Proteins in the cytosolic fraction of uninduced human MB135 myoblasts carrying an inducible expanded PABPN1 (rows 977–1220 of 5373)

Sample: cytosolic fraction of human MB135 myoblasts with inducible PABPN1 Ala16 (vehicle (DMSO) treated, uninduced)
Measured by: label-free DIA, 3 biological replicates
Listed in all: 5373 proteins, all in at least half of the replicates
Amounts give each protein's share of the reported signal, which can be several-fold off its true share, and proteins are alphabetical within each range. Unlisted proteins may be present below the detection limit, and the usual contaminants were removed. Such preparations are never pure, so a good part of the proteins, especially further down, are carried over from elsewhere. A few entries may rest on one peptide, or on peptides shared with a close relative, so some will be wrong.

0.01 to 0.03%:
gene	name	known_location
ABCF1	ATP-binding cassette sub-family F member 1	cytoplasm and nucleus
ACOT1	Acyl-coenzyme A thioesterase 1	cytoplasm and cytosol
ACSL3	Fatty acid CoA ligase Acsl3	mitochondrion and peroxisome
ADRM1	Proteasomal ubiquitin receptor ADRM1	cytoplasm and nucleus
AGFG1	Arf-GAP domain and FG repeat-containing protein 1	nucleus and cytoplasmic vesicle
AHCYL1/AHCYL2	S-adenosylhomocysteine hydrolase-like protein 1	endoplasmic reticulum and cytoplasm
AIFM1	Apoptosis-inducing factor 1, mitochondrial	mitochondrion and cytoplasm
AIMP2	Aminoacyl tRNA synthase complex-interacting multifunctional protein 2	cytoplasm and cytosol
AK5	Adenylate kinase isoenzyme 5	cytoplasm
ALCAM	CD166 antigen	cell membrane and cell projection
ANP32E	Acidic leucine-rich nuclear phosphoprotein 32 family member E	cytoplasm and nucleus
AP3M1	AP-3 complex subunit mu-1	Golgi and cytoplasmic vesicle membrane
API5	Apoptosis inhibitor 5	nucleus and cytoplasm
APPL2	DCC-interacting protein 13-beta	early endosome membrane and nucleus
ARFIP1	Arfaptin-1	Golgi
ARHGAP18	Rho GTPase-activating protein 18	cytoplasm
ARHGEF2	Rho guanine nucleotide exchange factor 2	cytoplasm and cytoskeleton
ARL1	ADP-ribosylation factor-like protein 1	Golgi and membrane
ARL3	ADP-ribosylation factor-like protein 3	Golgi and cytoplasm
ARL8A	ADP-ribosylation factor-like protein 8A	late endosome membrane and lysosome
ARPC3	Actin-related protein 2/3 complex subunit 3	cytoplasm and cytoskeleton
ATP1B3	Sodium/potassium-transporting ATPase subunit beta-3	apical cell membrane and basolateral cell membrane
ATP5ME	ATP synthase F(0) complex subunit e, mitochondrial	mitochondrion
ATP5MK	ATP synthase F(0) complex subunit k, mitochondrial	mitochondrion
ATXN10	Ataxin-10	cytoplasm and perinuclear region
BAG3	BAG family molecular chaperone regulator 3	nucleus and cytoplasm
BCAM	Basal cell adhesion molecule	cell membrane
C11orf54	Ester hydrolase C11orf54	nucleus and cytoplasm
C11orf68	UPF0696 protein C11orf68	
CARM1	Histone-arginine methyltransferase CARM1	nucleus and cytoplasm
CARS1	Cysteine--tRNA ligase, cytoplasmic	cytoplasm
CBX1	Chromobox protein homolog 1	nucleus
CD151	CD151 antigen	cell membrane
CD81	CD81 antigen	cell membrane and basolateral cell membrane
CEPT1	Choline/ethanolaminephosphotransferase 1	endoplasmic reticulum and nucleus
CKAP5	Cytoskeleton-associated protein 5	cytoplasm and cytoskeleton
CKB	Creatine kinase B-type	cytoplasm and cytosol
CLCC1	Chloride channel CLIC-like protein 1	endoplasmic reticulum
CLIC6	Chloride intracellular channel protein 6	cytoplasm and cell membrane
CNPY2	Protein canopy homolog 2	endoplasmic reticulum
COL1A1	Collagen alpha-1(I) chain	secreted and extracellular space
COPS2	COP9 signalosome complex subunit 2	cytoplasm and nucleus
COPZ1	Coatomer subunit zeta-1	cytoplasm and Golgi
CORO1C	Coronin-1C	cell membrane and cell projection
CPSF6	Cleavage and polyadenylation specificity factor subunit 6	nucleus and nucleoplasm
CRTAP	Cartilage-associated protein	secreted and extracellular space
CRYZ	Quinone oxidoreductase	cytoplasm
CSNK2B	Casein kinase II subunit beta	nucleus
CSRP2	Cysteine and glycine-rich protein 2	nucleus
CTNNB1	Catenin beta-1	cytoplasm and nucleus
CYBRD1	Plasma membrane ascorbate-dependent reductase CYBRD1	cell membrane and apical cell membrane
CYC1	Cytochrome c1, heme protein, mitochondrial	mitochondrion
CYRIB	CYFIP-related Rac1 interactor B	membrane and mitochondrion
DAB2	Disabled homolog 2	cytoplasm and cytoplasmic vesicle
DAZAP1	DAZ-associated protein 1	cytoplasm and nucleus
DBI	Acyl-CoA-binding protein	endoplasmic reticulum and Golgi
DDAH2	Putative hydrolase DDAH2	cytoplasm and mitochondrion
DDX1	ATP-dependent RNA helicase DDX1	nucleus and cytoplasm
DERL1	Derlin-1	endoplasmic reticulum
DHX15	ATP-dependent RNA helicase DHX15	nucleus and nucleolus
DNAJB11	DnaJ homolog subfamily B member 11	endoplasmic reticulum
DPP3	Dipeptidyl peptidase 3	cytoplasm and cytosol
DPP4	Dipeptidyl peptidase 4	secreted and cell membrane
EBP	3-beta-hydroxysteroid-Delta(8),Delta(7)-isomerase	endoplasmic reticulum and nucleus
EHD1	EH domain-containing protein 1	recycling endosome membrane and early endosome membrane
EIF2S2	Eukaryotic translation initiation factor 2 subunit 2	cytoplasm and cytosol
EIF3J	Eukaryotic translation initiation factor 3 subunit J	cytoplasm
EIF3K	Eukaryotic translation initiation factor 3 subunit K	nucleus and cytoplasm
EIF3M	Eukaryotic translation initiation factor 3 subunit M	cytoplasm
EIF4B	Eukaryotic translation initiation factor 4B	
EIF4E	Eukaryotic translation initiation factor 4E	cytoplasm and p-body
ELOC	Elongin-C	nucleus
ENAH	Protein enabled homolog	cytoplasm and cytoskeleton
ERGIC1	Endoplasmic reticulum-Golgi intermediate compartment protein 1	endoplasmic reticulum and Golgi
ETF1	Eukaryotic peptide chain release factor subunit 1	cytoplasm
EWSR1	RNA-binding protein EWS	nucleus and cytoplasm
FAM114A1	Protein NOXP20	cytoplasm
FAM3C	Protein FAM3C	secreted and cytoplasmic vesicle
FARSA	Phenylalanine--tRNA ligase alpha subunit	cytoplasm
FHL3	Four and a half LIM domains protein 3	nucleus and cytoplasm
FXR1/FXR2/FMR1	RNA-binding protein FXR1	cytoplasm and cytoplasmic ribonucleoprotein granule
GATD3	Glutamine amidotransferase-like class 1 domain-containing protein 3, mitochondrial	mitochondrion
GBA1	Lysosomal acid glucosylceramidase	lysosome
GFPT1	Glutamine--fructose-6-phosphate aminotransferase [isomerizing] 1	
GGH	Gamma-glutamyl hydrolase	secreted and extracellular space
GLRX3	Glutaredoxin-3	cytoplasm and cytosol
GMPS	GMP synthase [glutamine-hydrolyzing]	cytoplasm and cytosol
GNG12	Guanine nucleotide-binding protein G(I)/G(S)/G(O) subunit gamma-12	cell membrane
GPAA1	GPI-anchor transamidase component GPAA1	endoplasmic reticulum
GPD2	Glycerol-3-phosphate dehydrogenase, mitochondrial	mitochondrion
GPS1	COP9 signalosome complex subunit 1	cytoplasm and nucleus
GUSB	Beta-glucuronidase	lysosome
GYG1	Glycogenin-1	cytoplasm and nucleus
GYS2	Glycogen [starch] synthase, liver	
H2BC11/H2BC18/H2BC9	Histone H2B type 1-J	nucleus and chromosome
H6PD	GDH/6PGL endoplasmic bifunctional protein	endoplasmic reticulum
HMGB3	High mobility group protein B3	nucleus and chromosome
HNRNPA3	Heterogeneous nuclear ribonucleoprotein A3	nucleus
HNRNPAB	Heterogeneous nuclear ribonucleoprotein A/B	nucleus and cytoplasm
HNRNPF	Heterogeneous nuclear ribonucleoprotein F	nucleus and nucleoplasm
HNRNPUL1	Heterogeneous nuclear ribonucleoprotein U-like protein 1	nucleus
HSDL2	Hydroxysteroid dehydrogenase-like protein 2	peroxisome and mitochondrion
IARS2	Isoleucine--tRNA ligase, mitochondrial	mitochondrion
IKBIP	Inhibitor of nuclear factor kappa-B kinase-interacting protein	endoplasmic reticulum
ITGB5	Integrin beta-5	cell membrane
JAM3	Junctional adhesion molecule C	cell membrane and cell junction
JPT1	Jupiter microtubule associated homolog 1	nucleus and cytoplasm
KANK2	KN motif and ankyrin repeat domain-containing protein 2	cytoplasm and mitochondrion
KARS1	Lysine--tRNA ligase	cytoplasm and cytosol
KCTD8/KCTD12	BTB/POZ domain-containing protein KCTD8	presynaptic cell membrane and postsynaptic cell membrane
KIF23	Kinesin-like protein KIF23	nucleus and cytoplasm
KTN1	Kinectin	endoplasmic reticulum
LAMB1	Laminin subunit beta-1	secreted and extracellular space
LANCL1	Glutathione S-transferase LANCL1	cytoplasm and cell membrane
LMO7	LIM domain only protein 7	
LNPK	Endoplasmic reticulum junction formation protein lunapark	endoplasmic reticulum
LONP1	Lon protease homolog, mitochondrial	mitochondrion
LRCH3	DISP complex protein LRCH3	cytoplasm
LRPAP1	Alpha-2-macroglobulin receptor-associated protein	rough endoplasmic reticulum lumen and endoplasmic reticulum
MAP1A	Microtubule-associated protein 1A	cytoplasm and cytoskeleton
MAP2K2/MAP2K1	Dual specificity mitogen-activated protein kinase kinase 2	cytoplasm and membrane
MBOAT7	Membrane-bound acylglycerophosphatidylinositol O-acyltransferase MBOAT7	endoplasmic reticulum
MMP14	Matrix metalloproteinase-14	cell membrane and melanosome
MRPL12	Large ribosomal subunit protein bL12m	mitochondrion
MYO1B	Unconventional myosin-Ib	
NAGK	N-acetyl-D-glucosamine kinase	
NANS	N-acetylneuraminate-9-phosphate synthase	
NDUFB4	NADH dehydrogenase [ubiquinone] 1 beta subcomplex subunit 4	mitochondrion
NDUFS3	NADH dehydrogenase [ubiquinone] iron-sulfur protein 3, mitochondrial	mitochondrion
NDUFS7	NADH dehydrogenase [ubiquinone] iron-sulfur protein 7, mitochondrial	mitochondrion
NECAP2	Adaptin ear-binding coat-associated protein 2	cytoplasmic vesicle and clathrin-coated vesicle membrane
NHERF1	Na(+)/H(+) exchange regulatory cofactor NHE-RF1	cytoplasm and apical cell membrane
NIT2	Omega-amidase NIT2	cytoplasm
NNT	NAD(P) transhydrogenase, mitochondrial	mitochondrion
NOB1	RNA-binding protein NOB1	nucleus
NOMO3/NOMO1/NOMO2	BOS complex subunit NOMO3	endoplasmic reticulum
NSF	Vesicle-fusing ATPase	cytoplasm
NUCB1	Nucleobindin-1	Golgi and cytoplasm
NUP155	Nuclear pore complex protein Nup155	nucleus and nuclear pore complex
OCIAD1	OCIA domain-containing protein 1	endosome
OTUB1	Ubiquitin thioesterase OTUB1	cytoplasm
P3H1	Prolyl 3-hydroxylase 1	endoplasmic reticulum and secreted
PARVA	Alpha-parvin	cell junction and focal adhesion
PBXIP1	Pre-B-cell leukemia transcription factor-interacting protein 1	cytoplasm and cytoskeleton
PDE12	2',5'-phosphodiesterase 12	mitochondrion
PEA15	Astrocytic phosphoprotein PEA-15	cytoplasm
PFAS	Phosphoribosylformylglycinamidine synthase	cytoplasm
PFDN5	Prefoldin subunit 5	nucleus and cytoplasm
PFDN6	Prefoldin subunit 6	
PHGDH	D-3-phosphoglycerate dehydrogenase	
PICALM	Phosphatidylinositol-binding clathrin assembly protein	cell membrane and membrane
PLCB3	1-phosphatidylinositol 4,5-bisphosphate phosphodiesterase beta-3	cytoplasm and membrane
PLOD3	Multifunctional procollagen lysine hydroxylase and glycosyltransferase LH3	rough endoplasmic reticulum and endoplasmic reticulum
PODXL	Podocalyxin	apical cell membrane and cell projection
PPP3CB/PPP3CA	Serine/threonine-protein phosphatase 2B catalytic subunit beta isoform	cytoplasm
PRAF2	PRA1 family protein 2	endosome membrane
PRCP	Lysosomal Pro-X carboxypeptidase	lysosome
PRDX2	Peroxiredoxin-2	cytoplasm
PSMB3	Proteasome subunit beta type-3	cytoplasm and nucleus
PSMD1	26S proteasome non-ATPase regulatory subunit 1	
PSMD12	26S proteasome non-ATPase regulatory subunit 12	
PSMD14	26S proteasome non-ATPase regulatory subunit 14	
PSMD2	26S proteasome non-ATPase regulatory subunit 2	
PSMD3	26S proteasome non-ATPase regulatory subunit 3	
PSMD4	26S proteasome non-ATPase regulatory subunit 4	
PTBP1	Polypyrimidine tract-binding protein 1	nucleus
PTPN12	Tyrosine-protein phosphatase non-receptor type 12	cytoplasm and cell junction
PURB	Transcriptional regulator protein Pur-beta	nucleus
PUS7	Pseudouridylate synthase 7 homolog	nucleus
RAB18	Ras-related protein Rab-18	endoplasmic reticulum and Golgi
RAB21	Ras-related protein Rab-21	endoplasmic reticulum and Golgi
RAB34	Ras-related protein Rab-34	cytoplasm and Golgi
RAB35	Ras-related protein Rab-35	cell membrane and membrane
RAPH1	Ras-associated and pleckstrin homology domains-containing protein 1	cell membrane and cell projection
RBBP4/RBBP7	Histone-binding protein RBBP4	nucleus and chromosome
RBM12	RNA-binding protein 12	nucleus
RBX1	E3 ubiquitin-protein ligase RBX1	cytoplasm and nucleus
RDX	Radixin	cell membrane and cytoplasm
RER1	Protein RER1	Golgi
RRAS	Ras-related protein R-Ras	cell membrane
RRAS2	Ras-related protein R-Ras2	cell membrane and Golgi
RRM2	Ribonucleoside-diphosphate reductase subunit M2	cytoplasm and nucleus
RTCB	RNA-splicing ligase RtcB homolog	nucleus and cytoplasm
S100A16	Protein S100-A16	nucleus and nucleolus
SACM1L	Phosphatidylinositol-3-phosphatase SAC1	endoplasmic reticulum and Golgi
SCARB2	Lysosome membrane protein 2	lysosome
SCCPDH	Saccharopine dehydrogenase-like oxidoreductase	
SCRIB	Protein scribble homolog	cell membrane and cell junction
SCRN1	Secernin-1	cytoplasm
SDHB	Succinate dehydrogenase [ubiquinone] iron-sulfur subunit, mitochondrial	mitochondrion
SEC63	Translocation protein SEC63 homolog	endoplasmic reticulum
SGSH	N-sulphoglucosamine sulphohydrolase	lysosome
SGTA	Small glutamine-rich tetratricopeptide repeat-containing protein alpha	cytoplasm and nucleus
SH3GLB1	Endophilin-B1	cytoplasm and Golgi
SLC2A1	Solute carrier family 2, facilitated glucose transporter member 1	cell membrane and melanosome
SNRPD3	Small nuclear ribonucleoprotein Sm D3	cytoplasm and cytosol
SNX1	Sorting nexin-1	endosome membrane and Golgi
SNX2/SNX1	Sorting nexin-2	early endosome membrane and cell projection
SQOR	Sulfide:quinone oxidoreductase, mitochondrial	mitochondrion
SRPRB	Signal recognition particle receptor subunit beta	endoplasmic reticulum
SRSF7	Serine/arginine-rich splicing factor 7	nucleus and cytoplasm
STRN4	Striatin-4	cytoplasm
STX7	Syntaxin-7	early endosome membrane
SUCLA2	Succinate--CoA ligase [ADP-forming] subunit beta, mitochondrial	mitochondrion
SUMF2	Inactive C-alpha-formylglycine-generating enzyme 2	endoplasmic reticulum
TBC1D15	TBC1 domain family member 15	cytoplasm
TBC1D5	TBC1 domain family member 5	endosome membrane and cytoplasmic vesicle
TCAF1	TRPM8 channel-associated factor 1	cell membrane
TCEA1	Transcription elongation factor A protein 1	nucleus
TGFBI	Transforming growth factor-beta-induced protein ig-h3	secreted and extracellular space
TLN2	Talin-2	cytoplasm and cell junction
TMED7	Transmembrane emp24 domain-containing protein 7	endoplasmic reticulum and Golgi
TMEM106B	Transmembrane protein 106B	late endosome membrane and lysosome
TMEM263	Transmembrane protein 263	membrane
TMOD3	Tropomodulin-3	cytoplasm and cytoskeleton
TMT1A	Thiol S-methyltransferase TMT1A	lipid droplet and endoplasmic reticulum
TMT1B	Thiol S-methyltransferase TMT1B	endoplasmic reticulum and lipid droplet
TNPO2/TNPO1	Transportin-2	cytoplasm and nucleus
TOM1	Target of Myb1 membrane trafficking protein	cytoplasm and endosome membrane
TOMM70	Mitochondrial import receptor subunit TOM70	mitochondrion
TP53I3	Quinone oxidoreductase PIG3	
TRAM1	Translocating chain-associated membrane protein 1	endoplasmic reticulum
TRAP1	Heat shock protein 75 kDa, mitochondrial	mitochondrion
TRIP6	Thyroid receptor-interacting protein 6	cytoplasm and cytoskeleton
TSN	Translin	cytoplasm and nucleus
TWF2	Twinfilin-2	cytoplasm and cytoskeleton
TXNL1	Thioredoxin-like protein 1	cytoplasm and nucleus
TYMS	Thymidylate synthase	nucleus and cytoplasm
UAP1	UDP-N-acetylhexosamine pyrophosphorylase	cytoplasm and cytosol
UBA2	SUMO-activating enzyme subunit 2	cytoplasm and nucleus
UBE2D3/UBE2D2	Ubiquitin-conjugating enzyme E2 D3	cell membrane and endosome membrane
UBFD1	Ubiquitin domain-containing protein UBFD1	
UGDH	UDP-glucose 6-dehydrogenase	
UPF1	Regulator of nonsense transcripts 1	cytoplasm and p-body
UQCRB	Cytochrome b-c1 complex subunit 7	mitochondrion
USP9X	Ubiquitin carboxyl-terminal hydrolase 9X	cytoplasm and cytosol
UTRN	Utrophin	postsynaptic cell membrane and cytoplasm
VAMP3	Vesicle-associated membrane protein 3	early endosome membrane and recycling endosome membrane
VASP	Vasodilator-stimulated phosphoprotein	cytoplasm and cytoskeleton
VMA21	Vacuolar ATPase assembly integral membrane protein VMA21	endoplasmic reticulum and cytoplasmic vesicle
VPS29	Vacuolar protein sorting-associated protein 29	cytoplasm and membrane
VPS4B/VPS4A	Vacuolar protein sorting-associated protein 4B	late endosome membrane
XPOT	Exportin-T	nucleus and cytoplasm
ZNF207	BUB3-interacting and GLEBS motif-containing protein ZNF207	nucleus and chromosome